## TRIM26 (Tripartite motif containing 26), Chlorocebus sabaeus

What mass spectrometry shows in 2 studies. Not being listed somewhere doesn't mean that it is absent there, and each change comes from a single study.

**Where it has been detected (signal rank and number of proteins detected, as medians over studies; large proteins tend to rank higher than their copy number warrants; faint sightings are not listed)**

Vero E6 cells; no. 1600 of 4000 (1 study)
Vero E6 cells (Chlorocebus sabaeus with Severe acute respiratory syndrome coronavirus 2); no. 2000 of 4300 (1 study)
COS-7 cells; no. 3600 of 7900 (1 study)